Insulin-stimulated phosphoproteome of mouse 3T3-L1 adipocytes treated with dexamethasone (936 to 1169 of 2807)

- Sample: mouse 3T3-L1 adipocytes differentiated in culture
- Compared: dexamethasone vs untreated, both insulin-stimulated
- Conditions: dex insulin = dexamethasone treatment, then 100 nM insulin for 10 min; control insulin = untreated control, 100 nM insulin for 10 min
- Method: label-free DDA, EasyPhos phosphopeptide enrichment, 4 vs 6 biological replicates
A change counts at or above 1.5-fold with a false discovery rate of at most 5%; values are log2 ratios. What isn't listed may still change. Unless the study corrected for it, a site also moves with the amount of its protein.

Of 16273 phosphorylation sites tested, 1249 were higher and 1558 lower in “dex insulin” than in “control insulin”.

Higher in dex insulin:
- Lpin1 S392 – Phosphatidate phosphatase LPIN1 [Q91ZP3] | +1.3
- Gorasp2 S214 – Golgi reassembly-stacking protein 2 [Q99JX3] | +1.3
- Stx16 S41 – Syntaxin-16 [Q8BVI5] | +1.3
- Mia2 S1112 – Melanoma inhibitory activity protein 2 [Q91ZV0] | +1.3
- Dek S55 – Protein DEK [Q7TNV0] | +1.3
- Srsf2 S206 – Serine/arginine-rich splicing factor 2 [Q62093] | +1.3
- Foxo1 S316 – Forkhead box protein O1 [Q9R1E0] | +1.3
- Arhgef17 S994 – Rho guanine nucleotide exchange factor 17 [Q80U35] | +1.3
- Tmpo T159 – Lamina-associated polypeptide 2, isoforms alpha/zeta [Q61033] | +1.3
- Thrap3 Y54 – Thyroid hormone receptor-associated protein 3 [Q569Z6] | +1.3
- Prkd3 S213 and/or S216 – Serine/threonine-protein kinase D3 [Q8K1Y2] | +1.2
- Arfip2 T75 – Arfaptin-2 [Q8K221] | +1.2
- Evi5 S689 – Ecotropic viral integration site 5 protein [P97366] | +1.2
- Golgb1 S2655 – Golgin B1 [E9PVZ8] | +1.2
- Kctd20 S374 – BTB/POZ domain-containing protein KCTD20 [Q8CDD8] | +1.2
- Ubxn1 S270 – UBX domain-containing protein 1 [Q922Y1] | +1.2
- Grhl1 S95 – Grainyhead-like protein 1 homolog [Q921D9] | +1.2
- Chchd6 S13 – MICOS complex subunit Mic25 [Q91VN4] | +1.2
- Gfm1 S92 – Elongation factor G, mitochondrial [Q8K0D5] | +1.2
- Acin1 S1326 – Apoptotic chromatin condensation inducer in the nucleus [Q9JIX8] | +1.2
- Iws1 T672 – Protein IWS1 homolog [Q8C1D8] | +1.2
- Nherf1 S285 – Na(+)/H(+) exchange regulatory cofactor NHE-RF1 [P70441] | +1.2
- Mef2a S233 – Myocyte-specific enhancer factor 2A [Q60929] | +1.2
- Ahnak S2980 – AHNAK nucleoprotein [E9Q616] | +1.2
- Bcl2l13 S387 – Bcl-2-like protein 13 [P59017] | +1.2
- Tns1 S790 – Tensin-1 [E9Q0S6] | +1.2
- Maml1 S310 – Mastermind-like protein 1 [Q6T264] | +1.2
- Map4 S871 – Microtubule-associated protein 4 [P27546] | +1.2
- Hdgfl2 S137 – Hepatoma-derived growth factor-related protein 2 [Q3UMU9] | +1.2
- Afdn S1172 – Afadin [Q9QZQ1] | +1.2
- Ralgapb S710 – Ral GTPase-activating protein subunit beta [Q8BQZ4] | +1.2
- Cobll1 S1044 – Cordon-bleu protein-like 1 [Q3UMF0] | +1.2
- Pacsin3 S354 – Protein kinase C and casein kinase II substrate protein 3 [Q99JB8] | +1.2
- Thrap3 S55 – Thyroid hormone receptor-associated protein 3 [Q569Z6] | +1.2
- Cobll1 S897 – Cordon-bleu protein-like 1 [Q3UMF0] | +1.2
- Rad52 S229 – DNA repair protein RAD52 homolog [P43352] | +1.2
- Tab3 S387 – TGF-beta-activated kinase 1 and MAP3K7-binding protein 3 [Q571K4] | +1.2
- Apbb2 S123 – Amyloid beta precursor protein binding family B member 2 [Q9DBR4] | +1.2
- Bloc1s4 S11 – Biogenesis of lysosome-related organelles complex 1 subunit 4 [Q8VED2] | +1.2
- Lmna S573 – Prelamin-A/C [P48678] | +1.2
- Tpr S597 – Nucleoprotein TPR [F6ZDS4] | +1.2
- Phrf1 S1169 and/or S1173 – PHD and RING finger domain-containing protein 1 [A6H619] | +1.2
- Lpin3 T203 – Phosphatidate phosphatase LPIN3 [Q99PI4] | +1.2
- Rmdn3 S10 – Regulator of microtubule dynamics protein 3 [Q3UJU9] | +1.2
- Glyr1 S113 – Cytokine-like nuclear factor N-PAC [Q922P9] | +1.2
- Srp14 S45 – Signal recognition particle 14 kDa protein [P16254] | +1.2
- Eva1b S71 – Protein eva-1 homolog B [Q8K2Y3] | +1.2
- Ssbp1 S67 – Single-stranded DNA-binding protein, mitochondrial [Q9CYR0] | +1.2
- Sik2 S512 – Serine/threonine-protein kinase SIK2 [Q8CFH6] | +1.2
- Dcaf10 S98 – DDB1- and CUL4-associated factor 10 [A2AKB9] | +1.2
- Igf1r T1372 – Insulin-like growth factor 1 receptor [Q60751] | +1.2
- Cep170b S882 – Centrosomal protein of 170 kDa protein B [Q80U49] | +1.2
- Epb41l1 S510 – Band 4.1-like protein 1 [Q9Z2H5] | +1.2
- Rmdn3 S81 – Regulator of microtubule dynamics protein 3 [Q3UJU9] | +1.2
- Srsf2 S208 – Serine/arginine-rich splicing factor 2 [Q62093] | +1.2
- Ndrg1 T356 – Protein NDRG1 [Q62433] | +1.2
- Lmna S12 – Prelamin-A/C [P48678] | +1.2
- Gtf2f1 T389 – General transcription factor IIF subunit 1 [Q3THK3] | +1.2
- Gtf2f1 S385 – General transcription factor IIF subunit 1 [Q3THK3] | +1.2
- Ndrg1 S330 – Protein NDRG1 [Q62433] | +1.2
- Klf13 S269 – Krueppel-like factor 13 [Q9JJZ6] | +1.2
- Phka2 S729 – Phosphorylase b kinase regulatory subunit alpha, liver isoform [Q8BWJ3] | +1.2
- Srsf2 S212 – Serine/arginine-rich splicing factor 2 [Q62093] | +1.2
- U2af2 S28 and/or S30 and/or S32 – Splicing factor U2AF 65 kDa subunit [P26369] | +1.2
- Mpp1 S57 – 55 kDa erythrocyte membrane protein [P70290] | +1.2
- Nrip1 S531 – Nuclear receptor-interacting protein 1 [Q8CBD1] | +1.2
- Fip1l1 S483 – Pre-mRNA 3'-end-processing factor FIP1 [Q9D824] | +1.2
- Ncor1 S1540 – Nuclear receptor corepressor 1 [Q60974] | +1.2
- Cavin2 S178 – Caveolae-associated protein 2 [Q63918] | +1.2
- Sh3pxd2a S993 – SH3 and PX domain-containing protein 2A [O89032] | +1.2
- Cavin1 S169 – Caveolae-associated protein 1 [O54724] | +1.2
- Srp14 S44 – Signal recognition particle 14 kDa protein [P16254] | +1.2
- Ncor1 S1550 – Nuclear receptor corepressor 1 [Q60974] | +1.2
- Serbp1 S203 – SERPINE1 mRNA-binding protein 1 [Q9CY58] | +1.2
- Epn2 S173 – Epsin-2 [Q8CHU3] | +1.2
- Tns1 T854 – Tensin-1 [E9Q0S6] | +1.2
- Pxn S340 – Paxillin [Q8VI36] | +1.2
- Fam110c S278 – Protein FAM110C [Q8VE94] | +1.2
- Tcea1 S96 – Transcription elongation factor A protein 1 [P10711] | +1.2
- Carmil1 S972 – F-actin-uncapping protein LRRC16A [Q6EDY6] | +1.2
- Safb S623 – Scaffold attachment factor B1 [D3YXK2] | +1.2
- Nup153 S520 – Nuclear pore complex protein Nup153 [E9Q3G8] | +1.2
- Abraxas1 S48 – BRCA1-A complex subunit Abraxas 1 [Q8BPZ8] | +1.2
- Fam13a S397 – Protein FAM13A [Q8BGI4] | +1.2
- Trak1 S199 – Trafficking kinesin-binding protein 1 [Q6PD31] | +1.2
- Sf3b2 T763 – Splicing factor 3B subunit 2 [Q3UJB0] | +1.2
- Aak1 S668 – AP2-associated protein kinase 1 [Q3UHJ0] | +1.2
- Ahnak S2000 – AHNAK nucleoprotein [E9Q616] | +1.2
- Rad52 S230 – DNA repair protein RAD52 homolog [P43352] | +1.2
- Pom121 S355 – Nuclear envelope pore membrane protein POM 121 [Q8K3Z9] | +1.1
- Ahnak S4300 – AHNAK nucleoprotein [E9Q616] | +1.1
- Gigyf1 S864 – GRB10-interacting GYF protein 1 [Q99MR1] | +1.1
- Irs2 S573 – Insulin receptor substrate 2 [P81122] | +1.1
- Slc1a5 S506 – Neutral amino acid transporter B(0) [P51912] | +1.1
- Bmp2k S908 – BMP-2-inducible protein kinase [Q91Z96] | +1.1
- Slc4a10 S238 – Sodium-driven chloride bicarbonate exchanger [Q5DTL9] | +1.1
- Ahnak S5542 – AHNAK nucleoprotein [E9Q616] | +1.1
- Zc3h6 Y450 – Zinc finger CCCH domain-containing protein 6 [Q8BYK8] | +1.1
- Srsf7 S192 and/or S194 and/or S196 – Serine/arginine-rich splicing factor 7 [Q8BL97] | +1.1
- Micall1 S628 – MICAL-like protein 1 [Q8BGT6] | +1.1
- Brwd1 S1927 – Bromodomain and WD repeat-containing protein 1 [Q921C3] | +1.1
- Srsf9 S190 – Serine/arginine-rich splicing factor 9 [Q9D0B0] | +1.1
- Mia2 S1228 – Melanoma inhibitory activity protein 2 [Q91ZV0] | +1.1
- Ensa S109 – Alpha-endosulfine [P60840] | +1.1
- Golgb1 S650 – Golgin B1 [E9PVZ8] | +1.1
- Bnip3 S55 – BCL2/adenovirus E1B 19 kDa protein-interacting protein 3 [O55003] | +1.1
- Dbt T162 – Lipoamide acyltransferase component of branched-chain alpha-keto acid dehydrogenase complex, mitochondrial [P53395] | +1.1
- Pxn T263 – Paxillin [Q8VI36] | +1.1
- Pml T541 – Protein PML [Q60953] | +1.1
- Caskin2 S471 – Caskin-2 [Q8VHK1] | +1.1
- Akap8 S201 – A-kinase anchor protein 8 [Q9DBR0] | +1.1
- Irs2 S1257 – Insulin receptor substrate 2 [P81122] | +1.1
- Tpr S2111 – Nucleoprotein TPR [F6ZDS4] | +1.1
- Trip11 S659 – Thyroid hormone receptor interactor 11 [E9Q512] | +1.1
- Bnip3 S85 – BCL2/adenovirus E1B 19 kDa protein-interacting protein 3 [O55003] | +1.1
- Nol7 S122 – U3 small nucleolar RNA-associated protein NOL7 [Q9D7Z3] | +1.1
- Tacc2 T521 – Transforming acidic coiled-coil-containing protein 2 [Q9JJG0] | +1.1

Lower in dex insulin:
- Vcam1 S166 – Vascular cell adhesion protein 1 [P29533] | -1.5
- Lrba S979 – Lipopolysaccharide-responsive and beige-like anchor protein [Q9ESE1] | -1.5
- Lrch1 T528 – Leucine-rich repeat and calponin homology domain-containing protein 1 [P62046] | -1.5
- Macf1 S3082 – Microtubule-actin cross-linking factor 1, isoforms 1/2/3/4 [Q9QXZ0] | -1.5
- Irs1 S3 – Insulin receptor substrate 1 [P35569] | -1.5
- Tgoln1 S267 – Trans-Golgi network integral membrane protein 1 [Q62313] | -1.5
- Phldb2 S359 – Pleckstrin homology-like domain family B member 2 [Q8K1N2] | -1.5
- Gak S6 – Cyclin-G-associated kinase [Q99KY4] | -1.5
- Frmd6 S544 – FERM domain-containing protein 6 [Q8C0V9] | -1.5
- Tmem50a S2 – Transmembrane protein 50A [Q9CXL1] | -1.5
- Cdkn2aip S326 – CDKN2A-interacting protein [Q8BI72] | -1.5
- Ehbp1l1 S284 – EH domain-binding protein 1-like protein 1 [Q99MS7] | -1.5
- Akap1 T423 – A-kinase anchor protein 1, mitochondrial [O08715] | -1.5
- Gys1 Y636 – Glycogen [starch] synthase, muscle [Q9Z1E4] | -1.5
- Mfsd8 S6 – Major facilitator superfamily domain-containing protein 8 [Q8BH31] | -1.5
- Hivep2 S2408 – Transcription factor HIVEP2 [Q3UHF7] | -1.5
- Hivep2 S2415 – Transcription factor HIVEP2 [Q3UHF7] | -1.5
- Cdc42bpa S1616 – Serine/threonine-protein kinase MRCK alpha [Q3UU96] | -1.5
- Fbh1 S167 – F-box DNA helicase 1 [Q8K2I9] | -1.4
- Pdcd6ip S554 – Programmed cell death 6-interacting protein [Q9WU78] | -1.4
- Eif4ebp1 S2 – Eukaryotic translation initiation factor 4E-binding protein 1 [Q60876] | -1.4
- Zc3h18 S863 – Zinc finger CCCH domain-containing protein 18 [Q0P678] | -1.4
- Snapin S10 – SNARE-associated protein Snapin [Q9Z266] | -1.4
- Tmem192 S33 – Transmembrane protein 192 [Q9CXT7] | -1.4
- Phlpp2 S1207 – PH domain leucine-rich repeat-containing protein phosphatase 2 [Q8BXA7] | -1.4
- Impa1 T44 – Inositol monophosphatase 1 [O55023] | -1.4
- Lipe S542 – Hormone-sensitive lipase [P54310] | -1.4
- Rtn4 S116 – Reticulon-4 [Q99P72] | -1.4
- Adnp S408 – Activity-dependent neuroprotector homeobox protein [Q9Z103] | -1.4
- Map4k4 S556 – Mitogen-activated protein kinase kinase kinase kinase 4 [P97820] | -1.4
- Tnk2 S622 – Activated CDC42 kinase 1 [O54967] | -1.4
- Mfsd8 S18 – Major facilitator superfamily domain-containing protein 8 [Q8BH31] | -1.4
- Gys1 S652 – Glycogen [starch] synthase, muscle [Q9Z1E4] | -1.4
- Frat1 S246 – Proto-oncogene FRAT1 [P70339] | -1.4
- Gys1 S657 – Glycogen [starch] synthase, muscle [Q9Z1E4] | -1.4
- Ccdc102a S12 – Coiled-coil domain-containing protein 102A [Q3TMW1] | -1.4
- Slc16a1 S482 – Monocarboxylate transporter 1 [P53986] | -1.4
- Bcar3 S358 – Breast cancer anti-estrogen resistance protein 3 homolog [Q9QZK2] | -1.4
- Chd4 T1538 – Chromodomain-helicase-DNA-binding protein 4 [Q6PDQ2] | -1.4
- Unc119 S41 – Protein unc-119 homolog A [Q9Z2R6] | -1.4
- Sod1 S108 – Superoxide dismutase [Cu-Zn] [P08228] | -1.4
- Kif21a S855 – Kinesin-like protein KIF21A [Q9QXL2] | -1.4
- Pip4k2b S326 – Phosphatidylinositol 5-phosphate 4-kinase type-2 beta [Q80XI4] | -1.4
- Acss2 S263 – Acetyl-coenzyme A synthetase, cytoplasmic [Q9QXG4] | -1.4
- Unc5b S528 – Netrin receptor UNC5B [Q8K1S3] | -1.4
- Palm S122 – Paralemmin-1 [Q9Z0P4] | -1.4
- Tenm4 T89 – Teneurin-4 [Q3UHK6] | -1.4
- Ltbp2 S491 – Latent-transforming growth factor beta-binding protein 2 [O08999] | -1.4
- Add1 S366 – Alpha-adducin [Q9QYC0] | -1.4
- Ahnak2 S455 – AHNAK nucleoprotein 2 [Q3URZ6] | -1.4
- Mid1ip1 S74 – Mid1-interacting protein 1 [Q9CQ20] | -1.4
- Micall2 S768 – MICAL-like protein 2 [Q3TN34] | -1.4
- Phldb2 T546 – Pleckstrin homology-like domain family B member 2 [Q8K1N2] | -1.4
- Pde4d S113 – 3',5'-cyclic-AMP phosphodiesterase 4D [Q01063] | -1.4
- Dab2ip S995 – Disabled homolog 2-interacting protein [Q3UHC7] | -1.4
- Hmga2 T96 – High mobility group protein HMGI-C [P52927] | -1.4
- Ccne1 S385 – G1/S-specific cyclin-E1 [Q61457] | -1.4
- Irs1 S887 – Insulin receptor substrate 1 [P35569] | -1.4
- Tnk2 T618 – Activated CDC42 kinase 1 [O54967] | -1.4
- Dbi Y29 – Acyl-CoA-binding protein [P31786] | -1.4
- Akap12 S371 – A-kinase anchor protein 12 [Q9WTQ5] | -1.4
- Usp24 S2601 – Ubiquitin carboxyl-terminal hydrolase 24 [B1AY13] | -1.4
- Itsn1 S315 – Intersectin-1 [Q9Z0R4] | -1.4
- Plin1 S425 – Perilipin-1 [Q8CGN5] | -1.4
- Macf1 S3085 – Microtubule-actin cross-linking factor 1, isoforms 1/2/3/4 [Q9QXZ0] | -1.4
- Hdac6 S21 – Protein deacetylase HDAC6 [Q9Z2V5] | -1.4
- Dvl2 S616 – Segment polarity protein dishevelled homolog DVL-2 [Q60838] | -1.4
- Arhgap39 T252 – Rho GTPase-activating protein 39 [P59281] | -1.4
- Palm S124 – Paralemmin-1 [Q9Z0P4] | -1.4
- Arhgap22 S397 – Rho GTPase-activating protein 22 [Q8BL80] | -1.4
- Mib1 T815 – E3 ubiquitin-protein ligase MIB1 [Q80SY4] | -1.4
- Pc S142 – Pyruvate carboxylase, mitochondrial [Q05920] | -1.4
- Grem1 T84 – Gremlin-1 [O70326] | -1.4
- Pnpla6 S433 – Patatin-like phospholipase domain-containing protein 6 [Q3TRM4] | -1.4
- Mon1a T61 – Vacuolar fusion protein MON1 homolog A [Q6PDG8] | -1.4
- Nav3 S1248 – Neuron navigator 3 [Q80TN7] | -1.4
- Pgd S126 – 6-phosphogluconate dehydrogenase, decarboxylating [Q9DCD0] | -1.4
- Anxa6 S494 – Annexin A6 [P14824] | -1.4
- Znf608 S1452 – Zinc finger protein 608 [Q56A10] | -1.4
- Ptpn21 S777 – Tyrosine-protein phosphatase non-receptor type 21 [Q62136] | -1.4
- Slc4a4 S245 – Electrogenic sodium bicarbonate cotransporter 1 [O88343] | -1.4
- Ablim1 S738 – Actin-binding LIM protein 1 [Q8K4G5] | -1.4
- Acly S653 – ATP-citrate synthase [Q91V92] | -1.4
- Usp24 S2599 – Ubiquitin carboxyl-terminal hydrolase 24 [B1AY13] | -1.4
- Phldb2 S536 – Pleckstrin homology-like domain family B member 2 [Q8K1N2] | -1.4
- Myo9a S1243 – Unconventional myosin-IXa [Q8C170] | -1.4
- Prkar2b Y118 – cAMP-dependent protein kinase type II-beta regulatory subunit [P31324] | -1.4
- Usp24 S2064 – Ubiquitin carboxyl-terminal hydrolase 24 [B1AY13] | -1.4
- Mtus1 S375 – Microtubule-associated tumor suppressor 1 homolog [Q5HZI1] | -1.4
- Limch1 S757 – LIM and calponin homology domains-containing protein 1 [Q3UH68] | -1.4
- Pip4p2 T89 – Type 2 phosphatidylinositol 4,5-bisphosphate 4-phosphatase [Q9CZX7] | -1.4
- Irf9 S139 – Interferon regulatory factor 9 [Q61179] | -1.4
- Mycbp2 S2889 – E3 ubiquitin-protein ligase MYCBP2 [Q7TPH6] | -1.4
- Ablim1 S670 – Actin-binding LIM protein 1 [Q8K4G5] | -1.4
- Pabir2 S119 – PABIR family member 2 [Q6NZE7] | -1.4
- Map4k4 S625 – Mitogen-activated protein kinase kinase kinase kinase 4 [P97820] | -1.3
- Cubn T2533 – Cubilin [Q9JLB4] | -1.3
- Septin5 S225 – Septin-5 [Q9Z2Q6] | -1.3
- H2ax S137 and/or S140 – Histone H2AX [P27661] | -1.3
- Cacng7 S273 – Voltage-dependent calcium channel gamma-7 subunit [P62956] | -1.3
- Irs1 S1074 – Insulin receptor substrate 1 [P35569] | -1.3
- Raf1 S29 – RAF proto-oncogene serine/threonine-protein kinase [Q99N57] | -1.3
- Irs1 S302 – Insulin receptor substrate 1 [P35569] | -1.3
- Mtss2 Y567 – Protein MTSS 2 [Q6P9S0] | -1.3
- Arhgap29 S1040 – Rho GTPase-activating protein 29 [Q8CGF1] | -1.3
- Psen2 S28 – Presenilin-2 [Q61144] | -1.3
- Stk39 T366 – STE20/SPS1-related proline-alanine-rich protein kinase [Q9Z1W9] | -1.3
- Irs1 S265 – Insulin receptor substrate 1 [P35569] | -1.3
- Spp1 S290 – Osteopontin [P10923] | -1.3
- Eepd1 S110 – Endonuclease/exonuclease/phosphatase family domain-containing protein 1 [Q3TGW2] | -1.3
- Palld S1141 and/or S1143 and/or S1146 – Palladin [Q9ET54] | -1.3
- Tbc1d9b S997 – TBC1 domain family member 9B [Q5SVR0] | -1.3
- Gorab T90 – RAB6-interacting golgin [Q8BRM2] | -1.3
- Nid2 S345 – Nidogen-2 [O88322] | -1.3
- Heatr6 S673 – HEAT repeat-containing protein 6 [Q6P1G0] | -1.3
- Ahnak S5650 – AHNAK nucleoprotein [E9Q616] | -1.3
- Sptbn1 S257 – Spectrin beta chain, non-erythrocytic 1 [Q62261] | -1.3